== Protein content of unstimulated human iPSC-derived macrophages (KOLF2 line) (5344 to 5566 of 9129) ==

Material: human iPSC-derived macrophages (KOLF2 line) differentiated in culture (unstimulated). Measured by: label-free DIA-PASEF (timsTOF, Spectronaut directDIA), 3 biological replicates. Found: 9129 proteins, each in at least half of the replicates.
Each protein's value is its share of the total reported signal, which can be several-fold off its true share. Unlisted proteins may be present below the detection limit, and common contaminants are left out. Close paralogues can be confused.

Rank,Symbol,Protein id,Protein name,Abundance (ppm)
5344,LSM14A,Q8ND56,Protein LSM14 homolog A,14
5345,LRRC41,Q15345,Leucine-rich repeat-containing protein 41,14
5346,AP4E1,Q9UPM8,AP-4 complex subunit epsilon-1,14
5347,TMEM135,Q86UB9,Transmembrane protein 135,14
5348,PISD,Q9UG56,"Phosphatidylserine decarboxylase proenzyme, mitochondrial",14
5349,GASK1B,Q6UWH4,Golgi-associated kinase 1B,14
5350,PIK3IP1,Q96FE7,Phosphoinositide-3-kinase-interacting protein 1,14
5351,GRAMD2B,Q96HH9,GRAM domain-containing protein 2B,14
5352,FOXK2,Q01167,Forkhead box protein K2,14
5353,TASOR,Q9UK61,Protein TASOR,14
5354,SPAST,Q9UBP0,Spastin,14
5355,USP28,Q96RU2,Ubiquitin carboxyl-terminal hydrolase 28,14
5356,HSDL1,Q3SXM5,Inactive hydroxysteroid dehydrogenase-like protein 1,14
5357,HAAO,P46952,"3-hydroxyanthranilate 3,4-dioxygenase",14
5358,TMEM231,Q9H6L2,Transmembrane protein 231,14
5359,SMPD1,P17405,Sphingomyelin phosphodiesterase,14
5360,NUDT16L1,Q9BRJ7,Tudor-interacting repair regulator protein,14
5361,MSH3,P20585,DNA mismatch repair protein Msh3,14
5362,AKAP8L,Q9ULX6,A-kinase anchor protein 8-like,14
5363,LIMD2,Q9BT23,LIM domain-containing protein 2,14
5364,HSD17B7,P56937,3-keto-steroid reductase/17-beta-hydroxysteroid dehydrogenase 7,14
5365,TMEM245,Q9H330,Transmembrane protein 245,14
5366,HIRA,P54198,Protein HIRA,14
5367,TOX4,O94842,TOX high mobility group box family member 4,14
5368,ST3GAL6,Q9Y274,"Type 2 lactosamine alpha-2,3-sialyltransferase",14
5369,TMEM209,Q96SK2,Transmembrane protein 209,14
5370,CD300LF,Q8TDQ1,CMRF35-like molecule 1,14
5371,UBE3C,Q15386,Ubiquitin-protein ligase E3C,14
5372,TYMS,P04818,Thymidylate synthase,14
5373,PARVA,Q9NVD7,Alpha-parvin,14
5374,LPL,P06858,Lipoprotein lipase,14
5375,FAM3A,P98173,Protein FAM3A,14
5376,TNS1,Q9HBL0,Tensin-1,14
5377,POLR1B,Q9H9Y6,DNA-directed RNA polymerase I subunit RPA2,14
5378,HAUS8,Q9BT25,HAUS augmin-like complex subunit 8,14
5379,TRIM33,Q9UPN9,E3 ubiquitin-protein ligase TRIM33,14
5380,NDUFAF6,Q330K2,"NADH dehydrogenase (ubiquinone) complex I, assembly factor 6",14
5381,TRMT11,Q7Z4G4,tRNA (guanine(10)-N(2))-methyltransferase TRMT11,14
5382,SH2D4A,Q9H788,SH2 domain-containing protein 4A,14
5383,ANKMY2,Q8IV38,Ankyrin repeat and MYND domain-containing protein 2,14
5384,USP18,Q9UMW8,Ubl carboxyl-terminal hydrolase 18,14
5385,ARHGAP21,Q5T5U3,Rho GTPase-activating protein 21,14
5386,LIN9,Q5TKA1,Protein lin-9 homolog,14
5387,PTGS2,P35354,Prostaglandin G/H synthase 2,14
5388,ASS1,P00966,Argininosuccinate synthase,14
5389,COQ2,Q96H96,"4-hydroxybenzoate polyprenyltransferase, mitochondrial",14
5390,FUT11,Q495W5,GDP-fucose protein O-fucosyltransferase 4,14
5391,IGFBP4,P22692,Insulin-like growth factor-binding protein 4,14
5392,PRKCI,P41743,Protein kinase C iota type,14
5393,FITM2,Q8N6M3,Acyl-coenzyme A diphosphatase FITM2,14
5394,ZPR1,O75312,Zinc finger protein ZPR1,14
5395,CENPV,Q7Z7K6,Centromere protein V,14
5396,ACTA1,P68133,"Actin, alpha skeletal muscle",14
5397,LYZ,P61626,Lysozyme C,14
5398,ENAH,Q8N8S7,Protein enabled homolog,14
5399,GTF2H4,Q92759,General transcription factor IIH subunit 4,14
5400,GSTM1,P09488,Glutathione S-transferase Mu 1,14
5401,C2orf49,Q9BVC5,Ashwin,14
5402,NR2C2,P49116,Nuclear receptor subfamily 2 group C member 2,14
5403,WDR4,P57081,tRNA (guanine-N(7)-)-methyltransferase non-catalytic subunit WDR4,14
5404,MIER1,Q8N108,Mesoderm induction early response protein 1,14
5405,MYO19,Q96H55,Unconventional myosin-XIX,14
5406,TWSG1,Q9GZX9,Twisted gastrulation protein homolog 1,14
5407,ANKRD10,Q9NXR5,Ankyrin repeat domain-containing protein 10,14
5408,CERS5,Q8N5B7,Ceramide synthase 5,14
5409,PNO1,Q9NRX1,RNA-binding protein PNO1,14
5410,LDAF1,Q96B96,Lipid droplet assembly factor 1,14
5411,NR3C1,P04150,Glucocorticoid receptor,14
5412,HMCN2,Q8NDA2,Hemicentin-2,14
5413,RBSN,Q9H1K0,Rabenosyn-5,14
5414,FOXO3,O43524,Forkhead box protein O3,14
5415,ACYP2,P14621,Acylphosphatase-2,14
5416,ANKZF1,Q9H8Y5,tRNA endonuclease ANKZF1,14
5417,TRIM13,O60858,E3 ubiquitin-protein ligase TRIM13,14
5418,RGS22,Q8NE09,Regulator of G-protein signaling 22,14
5419,GPN2,Q9H9Y4,GPN-loop GTPase 2,14
5420,TBC1D2B,Q9UPU7,TBC1 domain family member 2B,14
5421,TCP11L1,Q9NUJ3,T-complex protein 11-like protein 1,14
5422,TRIM11,Q96F44,E3 ubiquitin-protein ligase TRIM11,14
5423,PEX10,O60683,Peroxisome biogenesis factor 10,14
5424,CDK7,P50613,Cyclin-dependent kinase 7,14
5425,MAN1B1,Q9UKM7,"Endoplasmic reticulum mannosyl-oligosaccharide 1,2-alpha-mannosidase",14
5426,NBEAL1,Q6ZS30,Neurobeachin-like protein 1,14
5427,NCKAP1,Q9Y2A7,Nck-associated protein 1,14
5428,FGD3,Q5JSP0,"FYVE, RhoGEF and PH domain-containing protein 3",14
5429,BCAS3,Q9H6U6,BCAS3 microtubule associated cell migration factor,14
5430,SERPINF1,P36955,Pigment epithelium-derived factor,14
5431,SFXN4,Q6P4A7,Sideroflexin-4,14
5432,ADCY7,P51828,Adenylate cyclase type 7,14
5433,ZNF516,Q92618,Zinc finger protein 516,14
5434,WDR55,Q9H6Y2,WD repeat-containing protein 55,14
5435,DCUN1D3,Q8IWE4,DCN1-like protein 3,14
5436,UBL7,Q96S82,Ubiquitin-like protein 7,14
5437,HSCB,Q8IWL3,Iron-sulfur cluster co-chaperone protein HscB,14
5438,ATG16L1,Q676U5,Autophagy-related protein 16-1,14
5439,RPF1,Q9H9Y2,Ribosome production factor 1,14
5440,ARID3B,Q8IVW6,AT-rich interactive domain-containing protein 3B,14
5441,CPEB2,Q7Z5Q1,Cytoplasmic polyadenylation element-binding protein 2,14
5442,LYSMD3,Q7Z3D4,LysM and putative peptidoglycan-binding domain-containing protein 3,14
5443,NDRG3,Q9UGV2,Protein NDRG3,14
5444,PTX3,P26022,Pentraxin-related protein PTX3,14
5445,PRAG1,Q86YV5,Inactive tyrosine-protein kinase PRAG1,14
5446,BIRC5,O15392,Baculoviral IAP repeat-containing protein 5,14
5447,SCLT1,Q96NL6,Sodium channel and clathrin linker 1,14
5448,SNX13,Q9Y5W8,Sorting nexin-13,14
5449,MTERF4,Q7Z6M4,"Transcription termination factor 4, mitochondrial",14
5450,PUM2,Q8TB72,Pumilio homolog 2,14
5451,HMGXB4,Q9UGU5,HMG domain-containing protein 4,14
5452,KCT2,Q8NC54,Keratinocyte-associated transmembrane protein 2,14
5453,ALG12,Q9BV10,"Dol-P-Man:Man(7)GlcNAc(2)-PP-Dol alpha-1,6-mannosyltransferase",14
5454,MGRN1,O60291,E3 ubiquitin-protein ligase MGRN1,14
5455,MGAT4A,Q9UM21,"Alpha-1,3-mannosyl-glycoprotein 4-beta-N-acetylglucosaminyltransferase A",14
5456,CASP6,P55212,Caspase-6,14
5457,VWA8,A3KMH1,von Willebrand factor A domain-containing protein 8,14
5458,CSNK1G3,Q9Y6M4,Casein kinase I isoform gamma-3,14
5459,DPAGT1,Q9H3H5,UDP-N-acetylglucosamine--dolichyl-phosphate N-acetylglucosaminephosphotransferase,14
5460,EMILIN1,Q9Y6C2,EMILIN-1,14
5461,ALKBH7,Q9BT30,"Alpha-ketoglutarate-dependent dioxygenase alkB homolog 7, mitochondrial",14
5462,XYLT2,Q9H1B5,Xylosyltransferase 2,14
5463,DNAJB4,Q9UDY4,DnaJ homolog subfamily B member 4,14
5464,PFKFB3,Q16875,"6-phosphofructo-2-kinase/fructose-2,6-bisphosphatase 3",14
5465,SMAD2,Q15796,Mothers against decapentaplegic homolog 2,14
5466,CAV1,Q03135,Caveolin-1,14
5467,DAPK3,O43293,Death-associated protein kinase 3,14
5468,MED29,Q9NX70,Mediator of RNA polymerase II transcription subunit 29,14
5469,MED13L,Q71F56,Mediator of RNA polymerase II transcription subunit 13-like,14
5470,RIOK3,O14730,Serine/threonine-protein kinase RIO3,14
5471,RAB33B,Q9H082,Ras-related protein Rab-33B,14
5472,METTL1,Q9UBP6,tRNA (guanine-N(7)-)-methyltransferase,14
5473,ATP13A2,Q9NQ11,Polyamine-transporting ATPase 13A2,14
5474,FMN1,Q68DA7,Formin-1,14
5475,NSMAF,Q92636,Protein FAN,14
5476,TRIM24,O15164,Transcription intermediary factor 1-alpha,14
5477,SLC33A1,O00400,Acetyl-coenzyme A transporter 1,14
5478,NCKIPSD,Q9NZQ3,NCK-interacting protein with SH3 domain,14
5479,RPS6KC1,Q96S38,Ribosomal protein S6 kinase delta-1,14
5480,ARMH3,Q5T2E6,Armadillo-like helical domain-containing protein 3,14
5481,ATP11A,P98196,Phospholipid-transporting ATPase IH,14
5482,CNOT4,O95628,CCR4-NOT transcription complex subunit 4,14
5483,ARNT,P27540,Aryl hydrocarbon receptor nuclear translocator,14
5484,RANBP6,O60518,Ran-binding protein 6,14
5485,GGNBP2,Q9H3C7,Gametogenetin-binding protein 2,14
5486,NUDT8,Q8WV74,Mitochondrial coenzyme A diphosphatase NUDT8,14
5487,RNGTT,O60942,mRNA-capping enzyme,14
5488,MRPL22,Q9NWU5,Large ribosomal subunit protein uL22m,14
5489,SESTD1,Q86VW0,SEC14 domain and spectrin repeat-containing protein 1,14
5490,CWC22,Q9HCG8,Pre-mRNA-splicing factor CWC22 homolog,14
5491,SMU1,Q2TAY7,WD40 repeat-containing protein SMU1,14
5492,BICD2,Q8TD16,Protein bicaudal D homolog 2,14
5493,IGFBP7,Q16270,Insulin-like growth factor-binding protein 7,14
5494,RUFY3,Q7L099,Protein RUFY3,14
5495,RAMAC,Q9BTL3,RNA guanine-N7 methyltransferase activating subunit,14
5496,TMEM26,Q6ZUK4,Transmembrane protein 26,14
5497,SLC25A46,Q96AG3,Mitochondrial outer membrane protein SLC25A46,14
5498,TMUB2,Q71RG4,Transmembrane and ubiquitin-like domain-containing protein 2,13
5499,EPM2AIP1,Q7L775,EPM2A-interacting protein 1,13
5500,PCNP,Q8WW12,PEST proteolytic signal-containing nuclear protein,13
5501,GTF2A1,P52655,Transcription initiation factor IIA subunit 1,13
5502,GAB2,Q9UQC2,GRB2-associated-binding protein 2,13
5503,C8orf33,Q9H7E9,UPF0488 protein C8orf33,13
5504,FGFR1OP2,Q9NVK5,FGFR1 oncogene partner 2,13
5505,THAP12,O43422,52 kDa repressor of the inhibitor of the protein kinase,13
5506,Mgu,P10746,Uroporphyrinogen-III synthase,13
5507,UPRT,Q96BW1,Uracil phosphoribosyltransferase homolog,13
5508,BTBD2,Q9BX70,BTB/POZ domain-containing protein 2,13
5509,PCIF1,Q9H4Z3,mRNA (2'-O-methyladenosine-N(6)-)-methyltransferase,13
5510,KCNMA1,Q12791,Calcium-activated potassium channel subunit alpha-1,13
5511,ATG12,O94817,Ubiquitin-like protein ATG12,13
5512,FMC1,Q96HJ9,Protein FMC1 homolog,13
5513,NXT1,Q9UKK6,NTF2-related export protein 1,13
5514,MYL6B,P14649,Myosin light chain 6B,13
5515,DHRS9,Q9BPW9,Dehydrogenase/reductase SDR family member 9,13
5516,PEX19,P40855,Peroxisomal biogenesis factor 19,13
5517,TNK2,Q07912,Activated CDC42 kinase 1,13
5518,CAMSAP2,Q08AD1,Calmodulin-regulated spectrin-associated protein 2,13
5519,ATXN7L3B,Q96GX2,Ataxin-7-like protein 3B,13
5520,SLC2A13,Q96QE2,Proton myo-inositol cotransporter,13
5521,NME7,Q9Y5B8,Nucleoside diphosphate kinase homolog 7,13
5522,TBC1D10B,Q4KMP7,TBC1 domain family member 10B,13
5523,MAP4K2,Q12851,Mitogen-activated protein kinase kinase kinase kinase 2,13
5524,WDHD1,O75717,WD repeat and HMG-box DNA-binding protein 1,13
5525,NDST2,P52849,Bifunctional heparan sulfate N-deacetylase/N-sulfotransferase 2,13
5526,POM121C,A8CG34,Nuclear envelope pore membrane protein POM 121C,13
5527,FOXP1,Q9H334,Forkhead box protein P1,13
5528,LDHD,Q86WU2,"Probable D-lactate dehydrogenase, mitochondrial",13
5529,UBE2R2,Q712K3,Ubiquitin-conjugating enzyme E2 R2,13
5530,TP53I11,O14683,Tumor protein p53-inducible protein 11,13
5531,NLRC4,Q9NPP4,NLR family CARD domain-containing protein 4,13
5532,NSUN5,Q96P11,28S rRNA (cytosine-C(5))-methyltransferase,13
5533,NOM1,Q5C9Z4,Nucleolar MIF4G domain-containing protein 1,13
5534,GNGT2,O14610,Guanine nucleotide-binding protein G(I)/G(S)/G(O) subunit gamma-T2,13
5535,PGM2L1,Q6PCE3,"Glucose 1,6-bisphosphate synthase",13
5536,JOSD1,Q15040,Josephin-1,13
5537,AVL9,Q8NBF6,Late secretory pathway protein AVL9 homolog,13
5538,DHRS3,O75911,Short-chain dehydrogenase/reductase 3,13
5539,BLTP2,Q14667,Bridge-like lipid transfer protein family member 2,13
5540,SIL1,Q9H173,Nucleotide exchange factor SIL1,13
5541,FGGY,Q96C11,FGGY carbohydrate kinase domain-containing protein,13
5542,CDYL,Q9Y232,Chromodomain Y-like protein,13
5543,KIF2B,Q8N4N8,Kinesin-like protein KIF2B,13
5544,MIGA2,Q7L4E1,Mitoguardin 2,13
5545,SMCR8,Q8TEV9,Guanine nucleotide exchange protein SMCR8,13
5546,METTL14,Q9HCE5,N(6)-adenosine-methyltransferase non-catalytic subunit METTL14,13
5547,GEMIN7,Q9H840,Gem-associated protein 7,13
5548,OSBPL2,Q9H1P3,Oxysterol-binding protein-related protein 2,13
5549,ARSK,Q6UWY0,Arylsulfatase K,13
5550,CLCN3,P51790,H(+)/Cl(-) exchange transporter 3,13
5551,SPATA20,Q8TB22,Spermatogenesis-associated protein 20,13
5552,VPS13A,Q96RL7,Intermembrane lipid transfer protein VPS13A,13
5553,DVL2,O14641,Segment polarity protein dishevelled homolog DVL-2,13
5554,RNASEL,Q05823,2-5A-dependent ribonuclease,13
5555,FHIP2B,Q86V87,FHF complex subunit HOOK-interacting protein 2B,13
5556,YTHDC1,Q96MU7,YTH domain-containing protein 1,13
5557,CA12,O43570,Carbonic anhydrase 12,13
5558,NUDCD3,Q8IVD9,NudC domain-containing protein 3,13
5559,CNTROB,Q8N137,Centrobin,13
5560,PTP4A1,Q93096,Protein tyrosine phosphatase type IVA 1,13
5561,POLA2,Q14181,DNA polymerase alpha subunit B,13
5562,STEAP3,Q658P3,Metalloreductase STEAP3,13
5563,RFC3,P40938,Replication factor C subunit 3,13
5564,BOD1L1,Q8NFC6,Biorientation of chromosomes in cell division protein 1-like 1,13
5565,ISY1,Q9ULR0,Pre-mRNA-splicing factor ISY1 homolog,13
5566,RPL22L1,Q6P5R6,Ribosomal protein eL22-like,13